## POLD2 (DNA polymerase delta small subunit), Arabidopsis thaliana

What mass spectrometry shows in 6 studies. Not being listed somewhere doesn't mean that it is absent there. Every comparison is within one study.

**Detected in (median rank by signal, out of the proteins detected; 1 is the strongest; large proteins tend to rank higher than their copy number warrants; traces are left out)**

embryo: rank 1000 of 1900 (1 study)
root: rank 3900 of 7800 (2 studies, 2800 to 4900)
seedling: rank 3400 of 5400 (2 studies, 3200 to 3600)

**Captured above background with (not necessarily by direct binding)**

histone H2B-TurboID pull-down vs nuclear TurboID-YFP control [biotin-labelled streptavidin pull-downs from transgenic Arabidopsis thaliana seedlings expressing nuclear TurboID-YFP]: 2.7x (n=3)